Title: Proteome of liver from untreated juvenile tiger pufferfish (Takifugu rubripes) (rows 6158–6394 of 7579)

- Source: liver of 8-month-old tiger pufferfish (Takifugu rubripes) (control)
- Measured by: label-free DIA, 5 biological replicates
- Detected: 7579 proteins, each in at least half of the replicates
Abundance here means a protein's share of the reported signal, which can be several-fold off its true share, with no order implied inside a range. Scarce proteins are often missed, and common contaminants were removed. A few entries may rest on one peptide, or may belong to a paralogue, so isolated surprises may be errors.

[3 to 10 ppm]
id,protein
A0A3B5JY99,Uncharacterized protein
A0A3B5K0H9,Phosphoribosyl pyrophosphate synthase-associated protein 2
A0A3B5K1F0,Junctional adhesion molecule 3b
A0A3B5K275,RNA-binding protein 42
A0A3B5K578,Cell division cycle 16 homolog (S. cerevisiae)
A0A3B5KAZ9,C-type lectin domain-containing protein
A0A3B5KC75,Ig-like domain-containing protein
A0A3B5KEK4,RNA binding motif protein 34
A0A3B5KFS3,EH domain binding protein 1 like 1
A0A3B5KI31,mitogen-activated protein kinase kinase kinase
A0A674MAR6,Choline transporter-like protein
A0A674MBF7,tRNA-splicing endonuclease subunit Sen2
A0A674MGT0,VLIG-type G domain-containing protein
A0A674MI42,Argonaute RISC catalytic component 3b
A0A674ML30,G patch domain-containing protein
A0A674MLZ9,E3 ubiquitin-protein ligase
A0A674MN91,Solute carrier family 25 member 14
A0A674MQ05,Glycerol kinase 5
A0A674MQP3,NACHT domain-containing protein
A0A674MTQ5,NACHT domain-containing protein
A0A674MUC0,Transporter
A0A674MUJ7,Gamma-tubulin complex component
A0A674N7M3,WW domain-containing oxidoreductase
A0A674NH88,Regulation of nuclear pre-mRNA domain containing 2a
A0A674NIT8,E3 SUMO-protein ligase NSE2
A0A674NL31,Ubiquitin protein ligase E3 component n-recognin 7
A0A674NMI2,Mortality factor 4 like 1
A0A674NNY5,FUS RNA binding protein
A0A674NRY7,Exportin 6
A0A674NU58,Golgin B1
A0A674P184,NACHT domain-containing protein
A0A674P2K9,Immunoglobulin heavy variable 6-1
A0A674P434,Sarcolemma associated protein b
A0A674P8V8,Synaptophysin-like 1
A0A674P9P9,Elongator complex protein 5
A0A674PIZ0,Mitochondrial ribosomal protein S2
A0A674PPP8,Neural cell adhesion molecule 1a
AADAC,Neutral cholesterol ester hydrolase 1
aagab,Alpha and gamma adaptin binding protein
aar2,Protein AAR2 homolog
abcc10,ATP binding cassette subfamily C member 10
ache,Carboxylic ester hydrolase
ACSF3,Acyl-CoA synthetase family member 3
actr6,Actin related protein 6
adgrl4,Adhesion G protein-coupled receptor L4
adprhl2,ADP-ribosylhydrolase ARH3
ALKBH8,"AlkB homolog 8, tRNA methyltransferase"
ankrd12,Ankyrin repeat domain 12
ANKRD44,Ankyrin repeat domain 44
ap4e1,AP-4 complex subunit epsilon
APBA3,Amyloid-beta A4 precursor protein-binding family A member 3
ARHGAP45,Rho GTPase activating protein 45
asnsd1,Asparagine synthetase domain-containing protein 1
atg13,Autophagy-related protein 13
aven,Apoptosis and caspase activation inhibitor
bag1,BAG family molecular chaperone regulator 1
bag5,BAG family molecular chaperone regulator 5
BCDIN3D,RNA methyltransferase
bcl7b,BAF chromatin remodeling complex subunit BCL7B
BIN1,Bridging integrator 1
bloc1s5,Biogenesis of lysosome-related organelles complex 1 subunit 5
ca8,Carbonic anhydrase 8
CADPS2,Calcium dependent secretion activator 2
cdc123,Translation initiation factor eIF2 assembly protein
cdc27,Cell division cycle protein 27 homolog
cdk10,Cyclin-dependent kinase 10
cemip2,Cell migration inducing hyaluronidase 2
ciz1,CDKN1A interacting zinc finger protein 1
col18a1,Collagen type XVIII alpha 1 chain
dda1,DET1- and DDB1-associated protein 1
ddb2,DNA damage-binding protein 2
DENND4B,DENN domain containing 4B
DHRS13,Dehydrogenase/reductase 13
dhx33,RNA helicase
dnajc17,DnaJ heat shock protein family (Hsp40) member C17
DNAJC5,DnaJ homolog subfamily C member 5
dnm3,Interferon-induced GTP-binding protein Mx
DUSP10,Dual specificity phosphatase 10
emp2,Epithelial membrane protein 2
epb41l5,Band 4.1-like protein 5
erbb3,Receptor protein-tyrosine kinase
ERH,Enhancer of rudimentary homolog
fam234b,Family with sequence similarity 234 member B
FARP1,"FERM, ARHGEF and pleckstrin domain-containing protein 1"
FBXO4,F-box protein 4
foxk2a,Forkhead box K2
FoxO1,FoxO1
galnt7,Polypeptide N-acetylgalactosaminyltransferase
gemin2,Gem-associated protein 2
glcci1,Glucocorticoid induced 1
GOSR1,Golgi SNAP receptor complex member 1
gpn3,GPN-loop GTPase 3
GTF3C4,General transcription factor IIIC subunit 4
H2SFN9,Bromodomain-containing protein 2
H2TEX1,DnaJ heat shock protein family (Hsp40) member B6a
H2URR4,Telomeric repeat-binding factor 2-interacting protein 1
habp2,Hyaluronan binding protein 2
hbp1,HMG box-containing protein 1
herc3,HECT and RLD domain containing E3 ubiquitin protein ligase 3
hnf1b,HNF1 homeobox B
hps5,Hermansky-Pudlak syndrome 5 protein homolog
INF2,"Inverted formin, FH2 and WH2 domain containing"
INPP5J,Inositol polyphosphate-5-phosphatase Jb
ints7,Integrator complex subunit 7
irf2bp1,Interferon regulatory factor 2 binding protein 1
ITGA4,Integrin subunit alpha 4
KIAA1217,
lipc,Hepatic triacylglycerol lipase
LIPE,Hormone-sensitive lipase
lipt2,"Octanoyl-[acyl-carrier-protein]:protein N-octanoyltransferase LIPT2, mitochondrial"
lnpka,Endoplasmic reticulum junction formation protein lunapark-A
LOC101061495,Rho GTPase-activating protein 29
LOC101061652,5-hydroxyisourate hydrolase
LOC101061975,C-C motif chemokine 25-like
LOC101062282,Serine/threonine-protein kinase receptor
LOC101063089,Coxsackievirus and adenovirus receptor homolog
LOC101063261,Uncharacterized protein
LOC101064820,CUGBP Elav-like family member 1
LOC101064948,TBC1 domain family member 7
LOC101065028,Si:ch211-191a24.4
LOC101065066,Calcipressin-1
LOC101065676,Sorting nexin-27-like
LOC101066120,protein-tyrosine-phosphatase
LOC101066462,Rho guanine nucleotide exchange factor 7
LOC101067364,Uncharacterized LOC115249846
LOC101067997,C-Jun-amino-terminal kinase-interacting protein 4-like
LOC101068456,Dual specificity protein phosphatase 19-like
LOC101068709,Rho GTPase-activating protein 35-like
LOC101069307,Serine/threonine protein phosphatase 2A regulatory subunit
LOC101069867,"Myosin regulatory light chain 2, smooth muscle minor isoform-like"
LOC101069895,DNA repair protein XRCC4-like
LOC101071300,AP-3 complex subunit mu-2
LOC101071388,Semaphorin-4E-like
LOC101071814,Alpha-taxilin
LOC101072325,Ras-related protein Rab
LOC101072465,O-acyltransferase
LOC101073061,SEC14-like protein 1
LOC101073521,Sorting nexin-27-like
LOC101073885,Ras-associated and pleckstrin homology domains-containing protein 1-like
LOC101074720,General transcription factor IIH subunit 4
LOC101074788,Insulin receptor substrate 2-B-like
LOC101074959,Cytochrome P450 2U1
LOC101075178,Target of Myb protein 1-like
LOC101075520,Nuclear receptor subfamily 2 group F member 5
LOC101076531,dTMP kinase
LOC101077032,Homocysteine-responsive endoplasmic reticulum-resident ubiquitin-like domain member 1 protein
LOC101077077,Aminopeptidase
LOC101077726,Calpain-5-like
LOC101077820,Factor VIII intron 22 protein-like
LOC101079192,Myosin phosphatase Rho-interacting protein-like
LOC101079855,Aquaporin-1-like
LOC101080044,Methyl-CpG-binding domain protein 2
LOC105416281,Uncharacterized LOC105416281
LOC105416755,PDZ domain-containing protein
LOC105417353,Signal-transducing adaptor protein 1
LOC105417863,Ras and Rab interactor 3
LOC105418548,Anoctamin
LOC105419610,T-cell surface antigen CD2-like
MAP3K21,Mitogen-activated protein kinase kinase kinase
MAU2,MAU2 chromatid cohesion factor homolog
mcm2,DNA replication licensing factor MCM2
MED17,Mediator of RNA polymerase II transcription subunit 17
MED20,Mediator of RNA polymerase II transcription subunit 20
mettl14,N6-adenosine-methyltransferase non-catalytic subunit
mettl18,protein-histidine N-methyltransferase
METTL9,DNA-directed RNA polymerase III subunit RPC4-like
mif4gd,MIF4G domain containing
mlst8,Target of rapamycin complex subunit lst8
MOCS3,Adenylyltransferase and sulfurtransferase MOCS3
MTMR14,Myotubularin related protein 14
mtmr3,"phosphatidylinositol-3,5-bisphosphate 3-phosphatase"
nacc1b,"Nucleus accumbens associated 1, BEN and BTB (POZ) domain containing b"
ndst1,Bifunctional heparan sulfate N-deacetylase/N-sulfotransferase 1
nfkb1,Nuclear factor kappa B subunit 1
nisch,PX domain-containing protein
NMNAT3,Nicotinamide-nucleotide adenylyltransferase
nosip,Nitric oxide synthase-interacting protein
OSBPL8,Oxysterol-binding protein
P3H2,procollagen-proline 3-dioxygenase
padi2,Protein-arginine deiminase
pagr1,PAXIP1 associated glutamate rich protein 1
pde6d,"Retinal rod rhodopsin-sensitive cGMP 3',5'-cyclic phosphodiesterase subunit delta"
pde8a,Phosphodiesterase
pfdn5,Prefoldin subunit 5
phax,Phosphorylated adapter RNA export protein
pikfyve,1-phosphatidylinositol-3-phosphate 5-kinase
plekhg7,Pleckstrin homology and RhoGEF domain containing G7
plekhm1,Pleckstrin homology and RUN domain containing M1
pold3,DNA polymerase delta subunit 3
POLG,DNA polymerase subunit gamma-1
PPFIA3,Liprin-alpha-3-like
PPP1R9B,Neurabin-2-like
PTCD1,"Pentatricopeptide repeat-containing protein 1, mitochondrial-like"
ptpn4,Tyrosine-protein phosphatase
Q4JF83,Matrix metalloproteinase-9
rabep2,"Rabaptin, RAB GTPase binding effector protein 2"
RASA3,RAS p21 protein activator 3
rc3h1,RING-type E3 ubiquitin transferase
relb,"RELB proto-oncogene, NF-kB subunit"
RNF31,Ring finger protein 31
rsrc2,Arginine/serine-rich coiled-coil protein 2
rxra,Retinoic acid receptor RXR
SAMD4B,Sterile alpha motif domain containing 4B
sdr42e1,"Short chain dehydrogenase/reductase family 42E, member 1"
selenoh,Selenoprotein H
sesn1,Sestrin 1
si:ch1073-145m9.1,Uncharacterized protein
slc10a7,Sodium/bile acid cotransporter
SPRYD3,SPRY domain-containing protein 3-like
srd5a1,3-oxo-5-alpha-steroid 4-dehydrogenase
stk25,non-specific serine/threonine protein kinase
STON1,Stonin-1
SV2C,Proteinase-activated receptor 1-like
tada2b,Transcriptional adapter
taf2,Transcription initiation factor TFIID subunit 2
taf8,Transcription initiation factor TFIID subunit 8
TBC1D9,TBC1 domain family member 9
tex261,Protein TEX261
timm9,Mitochondrial import inner membrane translocase subunit
TLE3,"TLE family member 3, transcriptional corepressor"
TMC6,Transmembrane channel-like protein
tmem161a,Transmembrane protein 161A
tmem165,GDT1 family protein
tmem167b,Protein kish
TMEM222,Transmembrane protein 222b
TMEM65,Transmembrane protein 65
tox4,TOX high mobility group box family member 4
ubac1,Ubiquitin-associated domain-containing protein 1
usp40,Ubiquitin specific peptidase 40
vamp4,Vesicle-associated membrane protein 4
vrk2,non-specific serine/threonine protein kinase
WDSUB1,"WD repeat, SAM and U-box domain-containing protein 1"
zfyve19,Zinc finger FYVE-type containing 19
zgpat,Zinc finger CCCH-type with G patch domain-containing protein
znf346,Zinc finger protein 346
znf574,Zinc finger protein 574
zswim8,"Zinc finger, SWIM-type containing 8"